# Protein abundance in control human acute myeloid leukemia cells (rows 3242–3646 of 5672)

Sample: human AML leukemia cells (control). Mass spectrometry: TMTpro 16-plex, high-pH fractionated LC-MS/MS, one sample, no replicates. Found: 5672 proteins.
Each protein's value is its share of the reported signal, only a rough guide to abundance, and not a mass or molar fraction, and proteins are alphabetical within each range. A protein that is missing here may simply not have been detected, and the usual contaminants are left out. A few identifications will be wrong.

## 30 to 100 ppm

| Gene or accession | Protein id |
| --- | --- |
| A0A0C4DFX4 | A0A0C4DFX4 |
| A0A1U9X8R9 | A0A1U9X8R9 |
| A0A1V0E3X6 | A0A1V0E3X6 |
| A0A3B3ITS5 | A0A3B3ITS5 |
| A0A6Q8PF18 | A0A6Q8PF18 |
| A4PBF6 | A4PBF6 |
| A8K2T9 | A8K2T9 |
| A8K2V6 | A8K2V6 |
| A8K2Z9 | A8K2Z9 |
| A8K4K4 | A8K4K4 |
| A8K4V6 | A8K4V6 |
| A8K7F7 | A8K7F7 |
| A8K935 | A8K935 |
| A8KA30 | A8KA30 |
| A8KAL2 | A8KAL2 |
| ACBD6 | A0A024R949 |
| ACOT13 | Q9NPJ3 |
| ACTR10 | Q9NZ32 |
| ADD3 | Q9UEY8 |
| AGAP3 | Q96P47 |
| AGFG1 | A0A0S2Z462 |
| AK1 | Q6FGX9 |
| AKAP9 | A0A7P0T939 |
| ANKRD13D | Q6ZTN6 |
| ANKRD46 | J3KP26 |
| ANKZF1 | Q9H8Y5 |
| ANTXR2 | A4FUA5 |
| AP2S1 | X6R390 |
| APLP2 | Q06481 |
| APOBR | Q0VD83 |
| ARHGAP30 | Q7Z6I6 |
| ARHGEF11 | A0A2X0SFB0 |
| ARL8A | A0A024R977 |
| ARRB2 | P32121 |
| ATAD2B | Q9ULI0 |
| ATG16L1 | Q17RG0 |
| ATP6AP2 | A0A1B0GTB0 |
| ATR | A0A590UJ01 |
| ATXN3 | D3VVE1 |
| AUP1 | Q9Y679 |
| B2R649 | B2R649 |
| B2R6A9 | B2R6A9 |
| B2R6N3 | B2R6N3 |
| B2R6Z3 | B2R6Z3 |
| B2R745 | B2R745 |
| B2R769 | B2R769 |
| B2R7D2 | B2R7D2 |
| B2R7I1 | B2R7I1 |
| B2RAD8 | B2RAD8 |
| B2RAF9 | B2RAF9 |
| B2RAI2 | B2RAI2 |
| B2RBN7 | B2RBN7 |
| B2RBU0 | B2RBU0 |
| B2RDT8 | B2RDT8 |
| B3KS71 | B3KS71 |
| B3KT25 | B3KT25 |
| B3KTI5 | B3KTI5 |
| B3KU09 | B3KU09 |
| B3KUU7 | B3KUU7 |
| B4DI08 | B4DI08 |
| B4DJQ8 | B4DJQ8 |
| B4DQ37 | B4DQ37 |
| B4DQG4 | B4DQG4 |
| B4GALT1 | P15291 |
| B7Z213 | B7Z213 |
| B7Z2P6 | B7Z2P6 |
| B7ZA56 | B7ZA56 |
| BCAP29 | A4D0R4 |
| BCAT2 | B3KSI3 |
| BLOC1S5 | Q8TDH9 |
| BRK1 | Q8WUW1 |
| C11orf68 | Q9H3H3 |
| C13orf1 | A0A024RDT6 |
| C15orf24 | A0A024R9K7 |
| C15orf39 | H3BMJ2 |
| C17orf75 | Q9HAS0 |
| C9orf78 | Q9NZ63 |
| CAMK1D | Q8IU85 |
| CANT1 | A0A024R8U8 |
| CAPN7 | Q9Y6W3 |
| CARD8 | Q9Y2G2 |
| CARD9 | A0A024R8F1 |
| CCDC25 | Q7Z5U5 |
| CCDC43 | Q96MW1 |
| CCND3 | P30281 |
| CCZ1B | P86790 |
| CD55 | B1AP13 |
| CD74-Ntrk1 | U6FVB0 |
| CDAN1 | Q8IWY9 |
| CDC27 | G5EA36 |
| CDK7 | P50613 |
| CEP76 | Q8TAP6 |
| CEP85 | Q6P2H3 |
| CERT1 | A0A2R8YEK8 |
| CGGBP1 | Q9UFW8 |
| CHMP3 | Q9Y3E7 |
| CLDND1 | H0Y8T9 |
| CLEC11A | Q9Y240 |
| CLP1 | Q92989 |
| CLPTM1 | O96005 |
| CLTB | A0A024R7S3 |
| CMSS1 | C9J384 |
| CMTM6 | Q9NX76 |
| CNTRL | Q7Z7A1 |
| COASY | Q13057 |
| COMMD1 | Q8N668 |
| COPS7A | Q9UBW8 |
| COPZ1 | A0A024RB72 |
| COX20 | Q5RI15 |
| COX7A2L | O14548 |
| CPD | O75976 |
| CPNE2 | Q96FN4 |
| CRSP8 | A0A024R8B7 |
| CSF2RA | P15509 |
| CSTF1 | Q05048 |
| CSTF2 | P33240 |
| CTSS | P25774 |
| CTU1 | Q7Z7A3 |
| CTU2 | H3BSW6 |
| CWC15 | Q9P013 |
| CYB5B | O43169 |
| DCTN3 | O75935 |
| DCTN5 | H3BUD2 |
| DDAH2 | O95865 |
| DDB2 | Q92466 |
| DDX49 | Q9Y6V7 |
| DFFB | O76075 |
| DGKA | A0A024RB23 |
| DHDDS | Q86SQ9 |
| DHRS4 | Q9BTZ2 |
| DIS3L | Q8TF46 |
| DNAJC16 | Q5TDG9 |
| DPH5 | Q9H2P9 |
| DPM1 | H0Y368 |
| DPP8 | A0A024R5Z6 |
| DPYSL3 | Q6DEN2 |
| E9PLD3 | E9PLD3 |
| EDRF1 | Q3B7T1 |
| EIF4EBP1 | Q13541 |
| ELP5 | Q8TE02 |
| EML4 | Q9HC35 |
| ENDOD1 | O94919 |
| ENG | P17813 |
| ENY2 | Q9NPA8 |
| EZH2 | Q15910 |
| F13A1 | P00488 |
| FAHD2A | Q96GK7 |
| FAM3C | Q92520 |
| FBXO30 | Q8TB52 |
| FCHO2 | Q0JRZ9 |
| FDXR | A0A0A0MT64 |
| FGD4 | E9PJX4 |
| FHAD1 | B1AJZ9 |
| FKBP1A | P62942 |
| FLI1 | A0A024R3M5 |
| FNBP4 | D3DQS4 |
| FNTB | P49356 |
| FOXP1 | A0A3B3IST0 |
| FXR2 | P51116 |
| GABARAP | O95166 |
| GABARAPL2 | P60520 |
| GEMIN2 | O14893 |
| GGA1 | Q9UJY5 |
| GINS4 | Q9BRT9 |
| GLE1 | A0A804HJB3 |
| GLIPR1 | P48060 |
| GLRX | A0A024RAM2 |
| GNAQ | A0A024R240 |
| GNG5 | P63218 |
| GOLGA4 | H0Y6I0 |
| GORASP2 | Q9H8Y8 |
| GOSR1 | E9PCW1 |
| GPS1 | A0A096LPJ3 |
| GSDMD | P57764 |
| GTF2H3 | Q13889 |
| GTF2H4 | Q92759 |
| GUF1 | Q8N442 |
| HDGFL2 | Q7Z4V5 |
| HEL-S-43 | V9HWH9 |
| HEL37 | V9HWG4 |
| HERC2 | O95714 |
| HIBADH | P31937 |
| HMG20B | B5MDG7 |
| HMGN4 | O00479 |
| HMGN5 | Q5JSK9 |
| HRSP12 | A0A024R9H2 |
| HS2ST1 | A0A8I5KW95 |
| HVCN1 | Q96D96 |
| INTS14 | B4DJL6 |
| IRF2 | P14316 |
| ISOC2 | Q96AB3 |
| ITGA6 | A0A8C8KBL6 |
| ITSN1 | Q15811 |
| JARID2 | Q92833 |
| JMJD6 | A0A0S2PZM4 |
| KAT2A | Q92830 |
| KAT8 | Q9H7Z6 |
| KBTBD11 | O94819 |
| KCTD10 | F5GWA4 |
| KIAA1143 | Q96AT1 |
| L2HGDH | Q9H9P8 |
| LAIR1 | A0A0G2JNU6 |
| LANCL1 | Q6FHH6 |
| LARP4 | Q71RC2 |
| LOC221143 | A0A024RDN3 |
| LY75 | O60449 |
| MACO1 | Q8N5G2 |
| MADD | A0A0A0MRB5 |
| MAP3K1 | Q13233 |
| MAPK8 | P45983 |
| MAST3 | A0A8I5KST9 |
| MBD1 | Q9UIS9 |
| MCRS1 | Q96EZ8 |
| MED10 | Q9BTT4 |
| MKRN2 | Q9H000 |
| MNAT1 | P51948 |
| MPC2 | Q5R3B4 |
| MPG | P29372 |
| MRGBP | Q9NV56 |
| MRPL21 | Q7Z2W9 |
| MRPL32 | A4D1V4 |
| MRPS24 | Q96EL2 |
| MRRF | A0A024R850 |
| MTM1 | A0A8I5QJL1 |
| MTO1 | A0A7P0Z4R0 |
| MYD88 | Q99836 |
| NAGA | P17050 |
| NARS2 | Q96I59 |
| NCK2 | O43639 |
| NCOR1 | O75376 |
| ND4 | E2J0J0 |
| NDUFA12 | Q9UI09 |
| NDUFA2 | O43678 |
| NDUFA8 | P51970 |
| NDUFAF1 | H0YNN4 |
| NDUFAF5 | B3KR61 |
| NDUFB1 | O75438 |
| NDUFB6 | O95139 |
| NDUFB8 | O95169 |
| NDUFB9 | Q9Y6M9 |
| NDUFC2 | O95298 |
| NDUFS8 | O00217 |
| NEMP1 | O14524 |
| NIPSNAP2 | O75323 |
| NMNAT1 | A0A024R4E1 |
| NOPCHAP1 | A0A087WT30 |
| NOTCH2 | Q04721 |
| NR2C2AP | Q86WQ0 |
| NRBP1 | Q9UHY1 |
| NSMCE3 | Q96MG7 |
| NSRP1 | A0A024QZ33 |
| NUBP1 | P53384 |
| NUCKS1 | Q9H1E3 |
| NUDT3 | O95989 |
| NUP58 | Q9BVL2 |
| NXF3 | Q9H4D5 |
| OCIAD1 | D6RG39 |
| ORC2L | A0A024R411 |
| OSBPL11 | Q9BXB4 |
| OSGEP | Q9NPF4 |
| OSTC | Q9NRP0 |
| OTUD6B | A0A087X0W9 |
| OTUD7B | Q6GQQ9 |
| PAN3 | Q58A45 |
| PARS2 | Q7L3T8 |
| PCYT1A | P49585 |
| Pe7Fe14 | W0S1J7 |
| PEF1 | A0A384MQX5 |
| PFDN6 | O15212 |
| PHF14 | O94880 |
| PIK3CB | P42338 |
| PIP4K2C | Q8TBX8 |
| PLS1 | Q14651 |
| PMS1 | P54277 |
| PNKP | Q96T60 |
| POLE | Q07864 |
| POLR2G | P62487 |
| POLR2J | P52435 |
| PPCS | Q9HAB8 |
| PPIL2 | A0A024R1C1 |
| PPM1F | P49593 |
| PPP2R5A | Q15172 |
| PPP2R5E | Q16537 |
| PPP3CB | P16298 |
| PSD4 | Q8NDX1 |
| PSMF1 | Q5QPM7 |
| PTK2 | Q05397 |
| PTPA | Q15257 |
| PTRHD1 | Q6GMV3 |
| PUS10 | Q3MIT2 |
| PYCR3 | Q53H96 |
| Q14015 | Q14015 |
| Q2VIM7 | Q2VIM7 |
| Q53FB7 | Q53FB7 |
| Q53HP2 | Q53HP2 |
| Q59FD4 | Q59FD4 |
| Q59H39 | Q59H39 |
| Q5U086 | Q5U086 |
| Q9HC06 | Q9HC06 |
| RAB24 | Q969Q5 |
| RAB34 | Q9BZG1 |
| RACGAP1 | A0A024R136 |
| RASA2 | Q15283 |
| RASAL2 | Q9UJF2 |
| RBM33 | Q96EV2 |
| RCOR3 | Q9P2K3 |
| RDH11 | A0A0S2Z583 |
| RGS14 | A0A024R7N4 |
| RHOT1 | H7BXZ6 |
| RLIG1 | Q8N999 |
| RNASEH2C | E9PN81 |
| RNPS1 | H3BMM9 |
| RPF2 | Q9H7B2 |
| RPL35A | P18077 |
| RRAGA | Q7L523 |
| RRM2B | Q7LG56 |
| RRP15 | Q9Y3B9 |
| RTN3 | O95197 |
| SAMSN1 | Q9NSI8 |
| SCFD2 | Q8WU76 |
| SDE2 | Q6IQ49 |
| SDHB | P21912 |
| SEPT8 | B7ZVZ1 |
| SETD7 | Q8WTS6 |
| SH3BP1 | Q9Y3L3 |
| SHINC3 | A6QKW0 |
| SHPRH | A0A0D9SFM0 |
| SIRT1 | Q96EB6 |
| SIRT6 | M0QZ09 |
| SLAIN2 | Q9P270 |
| SLC29A1 | Q99808 |
| SLC35E1 | H7C1I0 |
| SLC38A5 | A0A024QYY0 |
| SLC39A10 | Q9ULF5 |
| SMN1 | Q16637 |
| SMPD4 | Q9NXE4 |
| SNAPIN | O95295 |
| SPAST | A0A2R8Y4I8 |
| SPIN | A0A024R297 |
| SPN | P16150 |
| SPPL2B | A0A087WZ50 |
| SPTLC2 | A0A024R6H1 |
| SRP9 | P49458 |
| SRRM1 | A0A0S2Z4Z6 |
| STBD1 | O95210 |
| STIM1 | H0YDB2 |
| STP | A7VJC9 |
| STUB1 | Q9UNE7 |
| STXBP5 | Q14DD4 |
| SUMO2 | P61956 |
| TAF4 | O00268 |
| TAF5 | Q15542 |
| TAF6L | A0A024R5A7 |
| TAOK2 | Q9UL54 |
| TBC1D4 | O60343 |
| TBCC | Q15814 |
| TCEB3 | A0A024RAC6 |
| TCF3 | A0A0A0MRB7 |
| TFDP1 | A0A024RDY4 |
| THBD | P07204 |
| THOC7 | Q6I9Y2 |
| TIMM17A | Q99595 |
| TMED4 | Q7Z7H5 |
| TMEM11 | P17152 |
| TMEM230 | Q96A57 |
| TMX2 | Q9Y320 |
| TNFAIP2 | Q03169 |
| TOR1AIP2 | Q8NFQ8 |
| TOR1B | O14657 |
| TRAM1 | Q6FHL3 |
| TRAPPC3 | O43617 |
| TRIM56 | Q9BRZ2 |
| TRIM59 | F5GZP3 |
| TRUB2 | A0A024R886 |
| TSPO | P30536 |
| TUBGCP4 | Q9UGJ1 |
| UBASH3B | Q8TF42 |
| UBE3B | B9EK57 |
| UBLCP1 | Q8WVY7 |
| UFC1 | Q9Y3C8 |
| UNG | Q6FHS8 |
| USF2 | Q15853 |
| UTP23 | Q9BRU9 |
| VKORC1L1 | Q8N0U8 |
| VPS28 | Q9UK41 |
| WDR33 | Q9C0J8 |
| WDR37 | Q9Y2I8 |
| WDR7 | Q9Y4E6 |
| WDR81 | Q562E7 |
| XPC | A0A024R2M8 |
| YBEY | P58557 |
| YJU2 | Q9BW85 |
| YTHDF1 | Q9BYJ9 |
| YTHDF2 | Q9Y5A9 |
| ZC3H7A | Q8IWR0 |
| ZC3HDC1 | A4D1T0 |
| ZCCHC17 | Q9NP64 |
| ZFAND1 | Q8TCF1 |
| ZFTRAF1 | P0DTL6 |
| ZFYVE16 | A0A024RAL3 |
| ZNF185 | O15231 |
| ZNF217 | O75362 |
| ZNF451 | E9PH99 |
| ZNF521 | J3KTI4 |
| ZNHIT6 | Q9NWK9 |